**MRP8 Uncharacterized protein MRP8 in Saccharomyces cerevisiae**

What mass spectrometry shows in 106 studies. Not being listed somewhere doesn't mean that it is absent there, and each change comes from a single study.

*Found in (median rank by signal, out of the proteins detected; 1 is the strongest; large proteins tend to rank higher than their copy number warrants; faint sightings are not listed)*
colonies: no. 140 of 2500 (1 study)
meiotic cells: no. 220 of 2600 (1 study)
cultured cells: no. 450 of 2800 (92 studies, middle half 310 to 620)
yeast bread (Triticum aestivum with Saccharomyces cerevisiae): no. 450 of 1400 (1 study)

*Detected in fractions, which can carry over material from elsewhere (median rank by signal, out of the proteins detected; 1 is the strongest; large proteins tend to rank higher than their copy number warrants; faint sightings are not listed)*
cultured cells, soluble fraction: no. 440 of 2700 (3 studies, 340 to 510)
cultured cells, cytosol: no. 570 of 2600 (1 study)
cultured cells, mitochondria: no. 770 of 3300 (2 studies, 470 to 1100)

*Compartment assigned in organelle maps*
cytosol: yeast cells

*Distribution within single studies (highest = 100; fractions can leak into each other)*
fractions of cultured cells: 100 kDa filter retentate 100, 50 kDa filter retentate 74, 30 kDa filter retentate 44
fractions of cultured cells: cytosol 100, 3,000 g pellet 24, 12,000 g pellet 23, 6,000 g pellet 21, down to 78,000 g pellet 1

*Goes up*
Saccharomyces cerevisiae P1 strain colonies grown 4 days on GMA medium; psr1 psr2 double deletion vs wild type: 1.5x (n=3)
wild-type Saccharomyces cerevisiae cells grown in SCD medium; tunicamycin (4 h) vs untreated: 3.2x (n=4)
wild-type Saccharomyces cerevisiae cells grown in SCD medium; rpn4 deletion vs wild type, both untreated: 1.6x (n=4)
wild-type Saccharomyces cerevisiae cells grown in SCD medium; tunicamycin (4 h) vs untreated, in rpn4 deletion cells: 2.2x (n=4)
Saccharomyces cerevisiae chemostat cultures at dilution rate 0.2 per hour; nitrogen limitation (C/N 30) vs carbon limitation: 1.9x (n=2)
Saccharomyces cerevisiae chemostat cultures at dilution rate 0.2 per hour; nitrogen limitation (C/N 115) vs carbon limitation: 2.7x (n=2)
BY4741 yeast cells; NatB catalytic subunit (naa20) knockout vs wild type, both in synthetic complete medium at 30 °C: 2x (n=4)
Saccharomyces cerevisiae cells in culture, treated with bortezomib; heat stress 37 °C for 30 min vs 25 °C, both with bortezomib: 1.9x (n=3)
Saccharomyces cerevisiae cells grown in synthetic complete glucose medium; ups1Δ vs wild type: 1.7x (n=4)
Saccharomyces cerevisiae cells; 42 °C for 60 min vs 25 °C, wild type: 4.1x (n=3)
Saccharomyces cerevisiae cells; 42 °C for 60 min vs 25 °C, Hsf1-depleted Msn2/4-deleted cells: 12x (n=3)
Saccharomyces cerevisiae cells; 37 °C for 60 min vs 25 °C, Hsf1-depleted Msn2/4-deleted cells: 6.5x (n=3)
Saccharomyces cerevisiae cells; Hsf1 depletion with Msn2/Msn4 deletion vs wild type, at 37 °C for 60 min: 1.8x (n=3); this study has 2 more such comparisons
diploid SK1 budding yeast cells; 10 h vs 0 h in sporulation medium: 2.1x (n=3)
formaldehyde cross-linked total lysate (low-speed clarified) of Saccharomyces cerevisiae cells expressing Myc-tagged Tpk3; heat stress (39 C) vs unstressed: 1.7x (n=3)
Saccharomyces cerevisiae BY4741 cells; 2 h glycerol at 37°C vs glucose, wild type: 1.6x (n=4)
clarified lysate of Saccharomyces cerevisiae BY4742 cells from log-phase culture; desiccated and rehydrated soluble fraction vs total lysate: 1.9x (n=3)
whole-cell homogenate of Saccharomyces cerevisiae (strain SSY122) cells grown in SCD medium; 8 mM DTT (2 h) vs untreated: 2x (n=3)
whole-cell homogenate of Saccharomyces cerevisiae (strain SSY122) cells grown in SCD medium; 2 ug/ml tunicamycin (3 h) vs untreated: 2.5x (n=3)
Saccharomyces cerevisiae cells; ethanol vs glucose as carbon source, wild type: 2.4x (n=4)
haploid Saccharomyces cerevisiae cells grown in SCD medium; prior heat shock vs no heat shock, 1 h glucose starvation: 2.6x (n=4)
haploid Saccharomyces cerevisiae cells grown in SCD medium; prior heat shock vs no heat shock, 20 h glucose starvation: 2.3x (n=4)
haploid Saccharomyces cerevisiae cells grown in SCD medium; prior heat shock vs no heat shock, 1 h glucose starvation with antimycin A: 1.6x (n=4)
mitochondria isolated from Saccharomyces cerevisiae YPH499 cells; 37 °C vs 23 °C in wild type: 1.8x (n=4)

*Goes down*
Saccharomyces cerevisiae cells; Hsf1 depletion with Msn2/Msn4 deletion vs wild type, at 42 °C for 60 min: 1.6x (n=3)
Saccharomyces cerevisiae cells; 2 h recovery vs YPE growth, wild type: 1.8x (n=3)
diploid SK1 budding yeast cells; ndt80 deletion vs wild type, both at 10 h in sporulation medium: 1.9x (n=3)

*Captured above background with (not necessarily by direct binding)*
anti-GFP pull-downs of Get3-TEV-GFP from Saccharomyces cerevisiae cells; Get3 D57E pull-down vs Get3 D57E F190D I193D (client-binding-deficient) pull-down: quantified only in Get3 DE (n=3)
anti-FLAG pull-downs from Saccharomyces cerevisiae cells; FLAG-tagged Jlp2 pull-down vs HA-tagged Jlp2 control: 11x (n=4)
streptavidin pull-downs of desthiobiotin-labeled proteins from Saccharomyces cerevisiae cells; DestniID-Odc1 proximity labeling vs empty-vector control: quantified only in DestniID-Odc1 (n=3)

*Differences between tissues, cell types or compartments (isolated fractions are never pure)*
Saccharomyces cerevisiae cells expressing Elo3 bait grown in SCD complete medium; Elo3-isolated ER membranes vs whole cell lysate: 16x lower (n=3)
Saccharomyces cerevisiae cells expressing Rtn1 bait grown in SCD complete medium; Rtn1-isolated ER membranes vs whole cell lysate: 17x lower (n=3)

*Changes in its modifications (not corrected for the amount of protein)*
S13 phosphorylation (P35719): Saccharomyces cerevisiae wild-type cells grown in synthetic dextrose complete medium; nitrogen starvation vs exponential growth, wild type: 2.4x lower (n=6)
S13 phosphorylation (P35719): Saccharomyces cerevisiae BY4741 cells; starvation vs exponential growth: 3.1x higher (n=2)
T181 phosphorylation (P35719): Saccharomyces cerevisiae cells grown in SD medium; 8 days of starvation vs exponential growth, both untreated: quantified only in day 8 untreated (n=3)